Title: LEU9 (2-isopropylmalate synthase 2, mitochondrial) in Saccharomyces cerevisiae

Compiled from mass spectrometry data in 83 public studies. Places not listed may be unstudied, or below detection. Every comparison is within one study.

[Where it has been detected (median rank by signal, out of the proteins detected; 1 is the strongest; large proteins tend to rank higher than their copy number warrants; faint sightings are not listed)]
  cultured cells	rank 950 of 3300 (69 studies, middle half 780 to 1500)
  meiotic cells	rank 1600 of 2600 (1 study)

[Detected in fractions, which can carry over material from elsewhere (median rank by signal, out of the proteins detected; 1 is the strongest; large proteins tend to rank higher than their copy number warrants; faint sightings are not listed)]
  cultured cells, 3,000 g pellet	rank 110 of 3900 (1 study)
  cultured cells, 1,000 g pellet	rank 130 of 3900 (1 study)
  cultured cells, mitochondria	rank 200 of 2600 (7 studies, 150 to 560)
  cultured cells, 6,000 g pellet	rank 310 of 4000 (1 study)
  cultured cells, soluble fraction	rank 340 of 2700 (1 study)
  cultured cells, nucleus	rank 620 of 3400 (2 studies, 360 to 880)
  cultured cells, vacuoles	rank 490 of 2100 (1 study)
  cultured cells, vacuolar membrane	rank 690 of 2600 (1 study)

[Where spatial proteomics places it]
  mitochondrion	yeast cells

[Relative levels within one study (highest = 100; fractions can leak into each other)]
  fractions of cultured cells: whole 100, ER membranes, Rtn1 immunoisolation 69, carbonate-washed membranes 64, crude membranes 51
  fractions of cultured cells: 3,000 g pellet 100, 1,000 g pellet 90, 6,000 g pellet 25, cytosol 1, down to 24,000 g pellet 1

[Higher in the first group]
  Zeocin vs untreated, in wild-type cells — chromatin fraction of alpha-factor G1-arrested Saccharomyces cerevisiae cells — 1.4x (n=3)
  42 °C for 30 min vs 25 °C, Hsf1-depleted Msn2/4-deleted cells — Saccharomyces cerevisiae anchor-away strain cells — 1.9x (n=3)
  2 h recovery vs YPE growth, wild type — Saccharomyces cerevisiae cells — 1.6x (n=3)
  pho81 deletion vs wild type, both under phosphate starvation — Saccharomyces cerevisiae W303-derived yeast cells — 1.6x (n=3)
  atg13 pho81 double deletion vs wild type, both under phosphate starvation — Saccharomyces cerevisiae W303-derived yeast cells — 1.5x (n=3)
  desiccated and rehydrated soluble fraction vs total lysate — clarified lysate of Saccharomyces cerevisiae BY4742 cells from log-phase culture — 1.8x (n=3)

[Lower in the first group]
  tunicamycin (4 h) vs untreated — wild-type Saccharomyces cerevisiae cells grown in SCD medium — 2.3x (n=4)
  tunicamycin (4 h) vs untreated, in rpn4 deletion cells — wild-type Saccharomyces cerevisiae cells grown in SCD medium — 1.6x (n=4)
  46 °C for 30 min vs 25 °C — soluble fraction of Saccharomyces cerevisiae cultures — 2.8x (n=3)
  ups1Δ vs wild type — Saccharomyces cerevisiae cells grown in synthetic complete glucose medium — 2x (n=4)
  10 h vs 0 h in sporulation medium — diploid SK1 budding yeast cells — 1.5x (n=3)
  8 mM DTT (2 h) vs untreated — whole-cell homogenate of Saccharomyces cerevisiae (strain SSY122) cells grown in SCD medium — 1.6x (n=3)
  ethanol vs glucose as carbon source, wild type — Saccharomyces cerevisiae cells — 2.4x (n=4)

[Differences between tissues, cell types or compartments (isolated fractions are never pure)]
  Elo3-isolated ER membranes vs whole cell lysate — Saccharomyces cerevisiae cells expressing Elo3 bait grown in SCD complete medium — 2.3x lower (n=3)
  Rtn1-isolated ER membranes vs whole cell lysate — Saccharomyces cerevisiae cells expressing Rtn1 bait grown in SCD complete medium — 1.8x lower (n=3)